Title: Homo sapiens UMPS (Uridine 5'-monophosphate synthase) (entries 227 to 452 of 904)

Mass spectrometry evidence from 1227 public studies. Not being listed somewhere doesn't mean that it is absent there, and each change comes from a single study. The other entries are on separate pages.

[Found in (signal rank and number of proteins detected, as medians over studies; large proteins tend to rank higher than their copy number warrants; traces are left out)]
- H1792 cells; rank 820 of 2900 (1 study)
- T24 cells; rank 1000 of 4400 (4 studies, 870 to 1500)
- epithelial cells; rank 820 of 2900 (1 study)
- OVCAR-8 cells; rank 1200 of 6000 (3 studies, 410 to 1200)
- NCI-H292 cells; rank 690 of 2000 (1 study)
- ChiPS4 cells; rank 960 of 3900 (1 study)
- Kasumi-1 cells; rank 1000 of 4500 (3 studies, 780 to 1300)
- SW620 cells; rank 1300 of 6500 (5 studies, 830 to 1600)
- HBEC3-KT cells; rank 1100 of 4600 (1 study)
- P12-ICHIKAWA cells; rank 900 of 3300 (1 study)
- SW1990 cells; rank 1300 of 7000 (1 study)
- HEK293 cells; rank 1200 of 5700 (50 studies, middle half 1000 to 1600)
- MV4-11 cells; rank 1300 of 6300 (6 studies, 980 to 1600)
- SK-N-BE(2)-C cells; rank 1100 of 4700 (1 study)
- melanoma; rank 1300 of 7300 (3 studies, 1200 to 2000)
- HD-MB03 cells; rank 1000 of 4300 (2 studies, 740 to 1300)
- HPNE cells; rank 1100 of 4900 (1 study)
- LOUCY cells; rank 960 of 3600 (1 study)
- lung microvascular endothelial cells; rank 1100 of 4600 (1 study)
- synovial membrane; rank 1300 of 7000 (1 study)
- NCI-H23 cells; rank 1200 of 5400 (2 studies, 920 to 1400)
- BE(2)-C cells; rank 1200 of 5400 (2 studies, 1000 to 1400)
- EBC-1 cells; rank 1300 of 7100 (1 study)
- Huh1 cells; rank 1200 of 5900 (2 studies, 980 to 1500)
- UT-7 cells; rank 1200 of 5900 (1 study)
- HFE145 cells; rank 790 of 2400 (1 study)
- Patu-T cells; rank 850 of 2800 (1 study)
- glioblastoma stem cells; rank 940 of 3400 (1 study)
- Merkel cell carcinoma xenograft tumor (Homo sapiens with Mus musculus); rank 1700 of 11000 (1 study)
- hTERT RPE-1 cells; rank 1400 of 7100 (3 studies, 1100 to 1700)
- OV81.2 cells; rank 1400 of 7200 (1 study)
- DLD-1 cells; rank 1100 of 4200 (8 studies, middle half 960 to 1100)
- WaGa cells (Homo sapiens with Merkel cell polyomavirus); rank 1100 of 4200 (1 study)
- dermal lymphatic endothelial cells; rank 1100 of 4600 (1 study)
- OPM-2 cells; rank 1500 of 8100 (1 study)
- A-498 cells; rank 1200 of 5300 (2 studies, 1000 to 1400)
- Flp-In T-REx 293 cells; rank 1500 of 8300 (1 study)
- MD55A3 cells; rank 1400 of 7700 (1 study)
- bronchial epithelial cells (Homo sapiens with Severe acute respiratory syndrome coronavirus 2); rank 1200 of 5400 (1 study)
- MEL202 R625G-DEG cells; rank 1500 of 7900 (1 study)
- A375R cells; rank 1200 of 5600 (1 study)
- MDA-MB-415 cells; rank 1000 of 4000 (1 study)
- myotubes; rank 970 of 3500 (2 studies, 720 to 1200)
- MRC-5 cells (Homo sapiens with Simian adenovirus Y25 with Severe acute respiratory syndrome coronavirus 2); rank 1300 of 5900 (1 study)
- medulloblastoma; rank 1400 of 7700 (2 studies, 1300 to 1600)
- KARPAS-45 cells; rank 960 of 3400 (1 study)
- JJN-3 cells; rank 1500 of 8400 (1 study)
- CaOV3 cells; rank 1200 of 5000 (1 study)
- bronchial epithelial cells (Homo sapiens with Severe acute respiratory syndrome-related coronavirus); rank 1200 of 5400 (1 study)
- pancreatic islets; rank 1300 of 5800 (2 studies, 880 to 1700)
- MKN cells; rank 790 of 2200 (1 study)
- HPAC cells; rank 1300 of 6100 (1 study)
- DU145 cells; rank 1300 of 6200 (2 studies, 1100 to 1600)
- MOLT-16 cells; rank 970 of 3400 (1 study)
- OMM2.5 cells; rank 970 of 3400 (1 study)
- NT2-D1 cells; rank 1200 of 4800 (1 study)
- pancreatic duct-like organoids; rank 1200 of 5200 (2 studies, 1100 to 1300)
- 22Rv1 cells; rank 1200 of 5100 (9 studies, middle half 920 to 1700)
- LN-18 cells; rank 800 of 2300 (1 study)
- neural stem cells; rank 1500 of 8400 (2 studies, 1100 to 2000)
- HL-60 cells; rank 1100 of 4600 (6 studies, 690 to 1300)
- iPSC-derived neural cells; rank 1500 of 8300 (1 study)
- U937 cells; rank 1200 of 5400 (6 studies, 820 to 1900)
- AC16 cells; rank 1400 of 6500 (2 studies, 1100 to 1600)
- OCI-AML2 cells; rank 1200 of 5200 (2 studies, 1100 to 1400)
- PeTa cells; rank 1000 of 3700 (1 study)
- THP-1 macrophages; rank 1200 of 4800 (8 studies, middle half 940 to 1600)
- A2780 cells; rank 1300 of 6100 (4 studies, 910 to 1600)
- MCF10A cells; rank 1200 of 4500 (10 studies, middle half 980 to 1300)
- HPB-ALL cells; rank 980 of 3200 (1 study)
- KBM-7 cells; rank 1500 of 7500 (1 study)
- HFFF-TERT fibroblasts (Homo sapiens with human cytomegalovirus); rank 1300 of 5800 (1 study)
- Ishikawa cells; rank 1300 of 5400 (2 studies, 1100 to 1500)
- RD cells; rank 1500 of 7700 (2 studies, 1100 to 2000)
- patient-derived tumoroids; rank 1400 of 6600 (1 study)
- Huh7 cells (Homo sapiens with Severe acute respiratory syndrome coronavirus 2); rank 1300 of 5900 (2 studies, 990 to 1700)
- iPSC-derived cardiomyocyte differentiation culture; rank 1200 of 4400 (1 study)
- trophoblast stem cells; rank 1300 of 5200 (2 studies, 1200 to 1300)
- enteroids; rank 1400 of 6300 (1 study)
- THP-1 cells; rank 1200 of 4400 (19 studies, middle half 910 to 1400)
- Hs 578T cells; rank 1300 of 5600 (2 studies, 560 to 2100)
- MO3.13 cells; rank 980 of 3200 (1 study)
- WPMY-1 cells; rank 970 of 3100 (1 study)
- intestinal epithelial cell monolayers; rank 1300 of 5500 (1 study)
- NB4 cells; rank 1200 of 4900 (2 studies, 1000 to 1500)
- leukemic stem/progenitor cells; rank 1600 of 7800 (1 study)
- KURAMOCHI cells; rank 1300 of 5100 (1 study)
- AsPC-1 cells; rank 1300 of 5300 (2 studies, 1000 to 1500)
- MEG-01 cells; rank 1500 of 7300 (2 studies, 1400 to 1600)
- iPSC-derived retinal pigment epithelium; rank 1500 of 7600 (1 study)
- Ramos cells; rank 1200 of 4500 (5 studies, 720 to 1500)
- HaCaT cells; rank 900 of 2500 (9 studies, middle half 850 to 1100)
- neural progenitor cells; rank 1500 of 7300 (3 studies, 1000 to 1700)
- bone marrow reticulocytes; rank 750 of 1700 (1 study)
- A549-ACE2 cells (Homo sapiens with Severe acute respiratory syndrome-related coronavirus); rank 1400 of 5700 (1 study)
- T2 cells; rank 1200 of 4700 (1 study)
- dermal microvascular endothelial cells; rank 1500 of 6700 (2 studies, 1200 to 1700)
- A549 cells (Homo sapiens with Human adenovirus C serotype 5); rank 1400 of 5600 (1 study)
- iPSC-derived endothelial cells; rank 1500 of 6700 (1 study)
- NCI-H1650 cells; rank 1000 of 3300 (1 study)
- endothelial cells; rank 1200 of 4300 (1 study)
- cultured adipocytes; rank 1400 of 6000 (1 study)
- NBL-S cells; rank 1100 of 3900 (1 study)
- JHOC-5 cells; rank 1500 of 6900 (2 studies, 1100 to 1900)
- H9 embryonic stem cells; rank 1200 of 4600 (1 study)
- U-87 MG cells; rank 1300 of 5200 (4 studies, 1300 to 1700)
- SU.86.86 cells; rank 1600 of 7900 (1 study)
- 2102Ep cells; rank 1000 of 3200 (1 study)
- ACHN cells; rank 1100 of 3400 (1 study)
- adrenal gland; rank 1500 of 6900 (2 studies, 1100 to 2000)
- anterior lens capsule; rank 1400 of 5500 (1 study)
- SK-N-BE(2) cells; rank 1500 of 6600 (2 studies, 1300 to 1700)
- OCI-Ly1 cells; rank 1700 of 7900 (1 study)
- Ewing sarcoma cells; rank 1600 of 7300 (1 study)
- SEM cells; rank 1700 of 8100 (1 study)
- K029A cells; rank 1500 of 6600 (1 study)
- EGI-1 cells; rank 1400 of 5800 (1 study)
- cholangiocytes; rank 1600 of 7500 (1 study)
- NCH82 cells; rank 970 of 2600 (1 study)
- pancreas; rank 1300 of 4500 (5 studies, 1100 to 1700)
- colorectal tumor; rank 1200 of 4000 (5 studies, 910 to 2000)
- testis; rank 1400 of 5700 (1 study)
- mammary xenograft tumor (Homo sapiens with Mus musculus); rank 1700 of 8100 (1 study)
- tear fluid; rank 1100 of 3100 (3 studies, 610 to 1500)
- tumor pericytes; rank 1400 of 5600 (1 study)
- fibroblasts; rank 1600 of 6800 (5 studies, 1200 to 2500)
- Caki-1 cells; rank 1000 of 2800 (2 studies, 940 to 1100)
- SK-N-BE(2) cells (Homo sapiens with Human alphaherpesvirus 3); rank 1400 of 5600 (1 study)
- SUP-T1 cells; rank 1000 of 2700 (2 studies, 980 to 1000)
- T-REx-293 cells; rank 1600 of 7100 (2 studies, 1000 to 2200)
- Flp-In 293 cells; rank 1700 of 7700 (1 study)
- ECRF24 cells; rank 1100 of 3300 (1 study)
- AGS cells; rank 1400 of 5300 (3 studies, 1400 to 1500)
- pancreatic stroma; rank 1400 of 5300 (1 study)
- double-positive cells; rank 1500 of 5800 (1 study)
- HFFF-TERT fibroblasts (Homo sapiens with Human betaherpesvirus 5); rank 1700 of 7000 (2 studies, 1600 to 1700)
- ovarian tumor; rank 1700 of 7300 (3 studies, 1500 to 2400)
- gingival fibroblasts (Homo sapiens with Human alphaherpesvirus 1); rank 1400 of 5200 (1 study)
- prostate cancer cells; rank 1800 of 8400 (2 studies, 1600 to 2100)
- SUIT-2.028 cells; rank 830 of 1700 (1 study)
- Huh7 xenograft tumor (Homo sapiens with Mus musculus); rank 1300 of 4400 (1 study)
- SW480 and SW620 cells; rank 1200 of 3700 (1 study)
- NCI-H929 cells; rank 1800 of 8500 (1 study)
- induced neurons; rank 1500 of 5900 (5 studies, 1400 to 2100)
- pancreatic cancer cells; rank 1600 of 6300 (3 studies, 970 to 1700)
- 786-O cells; rank 810 of 1600 (3 studies, 140 to 1300)
- SCC61 cells; rank 1200 of 3300 (1 study)
- 92-1 cells; rank 1100 of 2900 (1 study)
- Panc 10.05 cells; rank 1500 of 5500 (1 study)
- breast tumor; rank 1300 of 4400 (6 studies, 740 to 2800)
- HSB-2 cells; rank 1200 of 3300 (1 study)
- KMS-34 cells; rank 1400 of 4700 (1 study)
- NCI-H660 cells; rank 2000 of 9500 (1 study)
- PL45 cells; rank 1000 of 2500 (1 study)
- HEL cells; rank 1500 of 5500 (1 study)
- HK-2 cells; rank 1400 of 4600 (2 studies, 750 to 2000)
- breast cell lines; rank 990 of 2300 (1 study)
- OCI cells; rank 1100 of 2900 (1 study)
- K562 cells; rank 1600 of 6000 (22 studies, middle half 1200 to 2100)
- SK-OV-3 cells; rank 1400 of 4400 (4 studies, 1100 to 2700)
- blood; rank 1200 of 3400 (1 study)
- naive T cells; rank 1500 of 5400 (1 study)
- SK-BR-3 cells; rank 1500 of 5600 (3 studies, 880 to 3300)
- peripheral blood leukemia cells; rank 1600 of 5600 (3 studies, 1500 to 1800)
- iPSC-derived microglia; rank 1700 of 6500 (3 studies, 1400 to 1900)
- umbilical vein endothelial cells; rank 1600 of 5600 (4 studies, 840 to 2100)
- SK-MEL-239 cells; rank 1400 of 4700 (1 study)
- AML blasts; rank 1600 of 5800 (2 studies, 1300 to 1900)
- IMR-90 cells; rank 1800 of 7500 (1 study)
- iPSC-derived neurons; rank 1700 of 6800 (6 studies, 530 to 3000)
- cancer-associated fibroblasts; rank 1700 of 6700 (2 studies, 1600 to 1800)
- peripheral blood mononuclear cells; rank 1600 of 6100 (4 studies, 1100 to 2700)
- CHP-212 cells; rank 920 of 1900 (1 study)
- RPMI-8226 cells; rank 1700 of 6200 (2 studies, 1200 to 2100)
- bronchoalveolar lavage fluid; rank 1200 of 3200 (2 studies, 480 to 1900)
- NUGC cells; rank 1000 of 2200 (1 study)
- OCI-AML3 cells; rank 1400 of 4300 (3 studies, 1100 to 1500)
- blastocyst; rank 1600 of 5800 (1 study)
- pericytes; rank 1700 of 6500 (1 study)
- PC-3 cells; rank 1600 of 5800 (10 studies, middle half 1300 to 2200)
- SW48 cells; rank 1200 of 3400 (1 study)
- VL-17A cells; rank 1700 of 6100 (1 study)
- HPDE cells; rank 1100 of 2500 (1 study)
- MDA-MB-231 cells; rank 1500 of 4700 (34 studies, middle half 1000 to 1900)
- RD cells (Homo sapiens with Enterovirus A71); rank 1100 of 2600 (1 study)
- BJ-5ta cells; rank 1700 of 6400 (1 study)
- synovial fibroblasts; rank 1700 of 6000 (1 study)
- proximal tubular epithelial cells; rank 1700 of 6400 (1 study)
- colorectal cancer organoids; rank 1700 of 6200 (3 studies, 1100 to 1800)
- liver; rank 1500 of 4700 (19 studies, middle half 1400 to 1800)
- HUVEC-CS cells; rank 1700 of 5900 (1 study)
- kidney tubulointerstitium; rank 1800 of 6800 (1 study)
- prostate cancer organoids; rank 1800 of 7100 (1 study)
- jejunal enteroids; rank 1800 of 6700 (1 study)
- triple-negative breast cancer cells; rank 1000 of 2300 (1 study)
- pancreatic cancer cell lines; rank 1300 of 3500 (1 study)
- brain microvascular endothelial cells; rank 1500 of 4900 (5 studies, 1100 to 2000)
- C1R cells; rank 1000 of 2200 (1 study)
- dermal fibroblasts; rank 1700 of 5700 (9 studies, middle half 1500 to 2700)
- iPSC-derived astrocytes (Homo sapiens with JC polyomavirus); rank 1900 of 7600 (1 study)
- vertebra bone marrow; rank 1600 of 5400 (1 study)
- HPAF-II cells; rank 1200 of 2700 (3 studies, 680 to 1200)
- KGN cells; rank 1400 of 4100 (3 studies, 1400 to 2300)
- CD4+ T cells; rank 1600 of 5200 (4 studies, 940 to 2900)
- VCaP cells; rank 1800 of 6300 (2 studies, 1200 to 2300)
- pelvis; rank 1700 of 5400 (1 study)
- H460 cells; rank 1800 of 6500 (1 study)
- JeKo-1 cells; rank 1700 of 5500 (1 study)
- Huh-7 Lunet cells; rank 1200 of 2700 (1 study)
- NCI-H2030 cells; rank 1700 of 5600 (2 studies, 1300 to 2100)
- LNCaP cells; rank 1800 of 6300 (5 studies, 510 to 2400)
- activated CD4+ T cells; rank 1300 of 3400 (1 study)
- iPSC-derived dopaminergic neurons; rank 2100 of 8800 (1 study)
- RMG-1 cells; rank 1100 of 2500 (1 study)
- CD34+ bone marrow cells; rank 1400 of 4100 (1 study)
- reticulocytes; rank 780 of 1200 (1 study)
- CD8+ CAR-T cells; rank 1800 of 6400 (1 study)
- intestinal organoid monolayers (Homo sapiens with microbial community); rank 1800 of 6300 (1 study)
- foreskin fibroblasts; rank 1600 of 5100 (2 studies, 1500 to 1800)
- conventional CD4+ T cells; rank 1200 of 3000 (1 study)
- colon organoids; rank 1300 of 3300 (3 studies, 1100 to 2100)
- HFFF2 cells; rank 1900 of 6700 (1 study)
- luminal progenitor cells; rank 1800 of 5800 (1 study)
- HGEK-16 gingival keratinocytes; rank 1300 of 3100 (1 study)
- cerebral organoids; rank 1800 of 6100 (6 studies, 1100 to 2000)
- ALL-SIL cells; rank 1300 of 3300 (1 study)